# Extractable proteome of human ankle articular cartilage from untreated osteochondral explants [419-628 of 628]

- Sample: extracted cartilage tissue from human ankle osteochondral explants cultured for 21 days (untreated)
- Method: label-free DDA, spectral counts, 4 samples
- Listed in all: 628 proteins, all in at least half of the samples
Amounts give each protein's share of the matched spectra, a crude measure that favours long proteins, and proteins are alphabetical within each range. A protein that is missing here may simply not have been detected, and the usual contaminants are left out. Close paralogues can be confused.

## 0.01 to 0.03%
- ACAT1 [P24752]
- ACO1 [P21399]
- ACO2 [Q99798]
- ACTR3 [P61158]
- AGR2 [O95994]
- AK2 [P54819]
- ALDH7A1 [P49419]
- ALDH9A1 [P49189]
- ANOS1 [P23352]
- ARCN1 [P48444]
- ARL3 [P36405]
- ARSA [P15289]
- ATIC [P31939]
- ATP5PD [O75947]
- B2M [P61769]
- BANF1 [O75531]
- C1QTNF8 [P60827]
- CAPS [Q13938]
- CAPZB [P47756]
- CAVIN3 [Q969G5]
- CCN6 [O95389]
- CCT6A [P40227]
- CFD [P00746]
- CLIC1 [O00299]
- CLIC4 [Q9Y696]
- CNDP2 [Q96KP4]
- CNPY4 [Q8N129]
- COL15A1 [P39059]
- COL9A2 [Q14055]
- COLGALT1 [Q8NBJ5]
- CPNE3 [O75131]
- CPPED1 [Q9BRF8]
- CTBS [Q01459]
- CTSZ [Q9UBR2]
- DARS1 [P14868]
- DBI [P07108]
- DPP7 [Q9UHL4]
- DPT [Q07507]
- DSP [P15924]
- EIF2S1 [P05198]
- EMILIN1 [Q9Y6C2]
- ETFB [P38117]
- EZR [P15311]
- FABP3 [P05413]
- FAM114A1 [Q8IWE2]
- FHL1 [Q13642]
- FKBP1A [P62942]
- FKBP9 [O95302]
- GLUD1 [P00367]
- GMPPA [Q96IJ6]
- GNAI2 [P04899]
- GOT1 [P17174]
- GPLD1 [P80108]
- HEBP2 [Q9Y5Z4]
- HMGA1 [P17096]
- HNRNPR [O43390]
- HS3ST3A1 [Q9Y663]
- HSPA2 [P54652]
- IDUA [P35475]
- ILF3 [Q12906]
- KRT8 [P05787]
- LRPAP1 [P30533]
- LRRC59 [Q96AG4]
- LTA4H [P09960]
- MACROH2A1 [O75367]
- ME1 [P48163]
- MYH9 [P35579]
- MYOC [Q99972]
- NAMPT [P43490]
- NAP1L1 [P55209]
- NSFL1C [Q9UNZ2]
- OGDH [Q02218]
- OLA1 [Q9NTK5]
- P3H3 [Q8IVL6]
- PC [P11498]
- PCMT1 [P22061]
- PDCD5 [O14737]
- PDHA1 [P08559]
- PDLIM5 [Q96HC4]
- PEPD [P12955]
- PLD3 [Q8IV08]
- PPP1R7 [Q15435]
- PSMA1 [P25786]
- PSMB3 [P49720]
- PSMB6 [P28072]
- PSMC3 [P17980]
- PSMD10 [O75832]
- PTGES3 [Q15185]
- PTMA [P06454]
- PTMS [P20962]
- PTN [P21246]
- RAD23B [P54727]
- RO60 [P10155]
- RPL10A [P62906]
- RPL3 [P39023]
- RPL32 [P62910]
- RPL35A [P18077]
- RPL36A [P83881]
- RPS15A [P62244]
- RPS18 [P62269]
- RPS26P11 [Q5JNZ5]
- RPS28 [P62857]
- RTRAF [Q9Y224]
- S100A4 [P26447]
- SARS1 [P49591]
- SDF4 [Q9BRK5]
- SEMA3D [O95025]
- SERPINB6 [P35237]
- SFRP4 [Q6FHJ7]
- SKP1 [P63208]
- SNRPD2 [P62316]
- SRM [P19623]
- SRP14 [P37108]
- THBS2 [P35442]
- THBS4 [P35443]
- TPP1 [O14773]
- TPT1 [P13693]
- TUBB4B [P68371]
- UAP1 [Q16222]
- UBE2N [P61088]
- UQCRC1 [P31930]
- USP5 [P45974]
- WARS1 [P23381]
- YWHAH [Q04917]

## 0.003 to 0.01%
- ACLY [P53396]
- ACTN1 [P12814]
- ACTR1A [P61163]
- AKR7A2 [O43488]
- ALDH18A1 [P54886]
- ALDH6A1 [Q02252]
- AMBP [P02760]
- APOA1 [P02647]
- APOC1 [P02654]
- ATP5PO [P48047]
- ATP6V1E1 [P36543]
- CCN5 [O76076]
- CCT2 [P78371]
- CCT5 [P48643]
- CHMP2A [O43633]
- CHMP4B [Q9H444]
- CMPK1 [P30085]
- CP [P00450]
- CRLF1 [O75462]
- CRTAC1 [Q9NQ79]
- CTSA [P10619]
- CTTN [Q14247]
- CYTL1 [Q9NRR1]
- DDAH1 [O94760]
- DDX1 [Q92499]
- DDX3X [O00571]
- DEFA3 [P59666]
- DKK1 [O94907]
- EHD2 [Q9NZN4]
- EIF4A2 [Q14240]
- EPYC [Q99645]
- ERLIN2 [O94905]
- ETFA [P13804]
- FGB [P02675]
- FIBIN [Q8TAL6]
- FTH1 [P02794]
- FUBP1 [Q96AE4]
- FUS [P35637]
- GARS1 [P41250]
- GNB2 [P62879]
- H1-1 [Q02539]
- HADHA [P40939]
- HDGF [P51858]
- HEBP1 [Q9NRV9]
- HK1 [P19367]
- HMGN1 [P05114]
- HYI [Q5T013]
- HYOU1 [Q9Y4L1]
- ICAM1 [P05362]
- IL17B [Q9UHF5]
- IMPDH2 [P12268]
- LCP1 [P13796]
- MANF [P55145]
- MAOB [P27338]
- MAP4 [P27816]
- MT2A [P02795]
- MYL6 [P60660]
- MYO18B [Q8IUG5]
- NONO [Q15233]
- NUDT5 [Q9UKK9]
- OAT [P04181]
- PFKP [Q01813]
- PLCD1 [P51178]
- POGLUT3 [Q7Z4H8]
- POSTN [Q15063]
- PRCP [P42785]
- PRKAR1A [P10644]
- PRPS1 [P60891]
- PSMA3 [P25788]
- PSMB4 [P28070]
- PSMB7 [Q99436]
- RHOA [P61586]
- RPS11 [P62280]
- RPS12 [P25398]
- RPS5 [P46782]
- SEC23A [Q15436]
- SRSF2 [Q01130]
- TIMP2 [P16035]
- TLN1 [Q9Y490]
- TNFAIP6 [P98066]
- TPD52 [P55327]
- TUFM [P49411]
- UBE2L3 [P68036]
- VWA1 [Q6PCB0]
- WIF1 [Q9Y5W5]
- YWHAQ [P27348]